# Tyrosine-protein kinase (FRK) in Bos taurus

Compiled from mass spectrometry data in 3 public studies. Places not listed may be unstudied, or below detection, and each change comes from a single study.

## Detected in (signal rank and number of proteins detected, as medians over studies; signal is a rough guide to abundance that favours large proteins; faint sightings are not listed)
kidney; rank 1800 of 5200 (1 study)

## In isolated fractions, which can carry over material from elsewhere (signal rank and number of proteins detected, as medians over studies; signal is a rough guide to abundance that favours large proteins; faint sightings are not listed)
seminal plasma, extracellular vesicles; rank 160 of 1800 (1 study)
uterine fluid, extracellular vesicles; rank 290 of 2100 (1 study)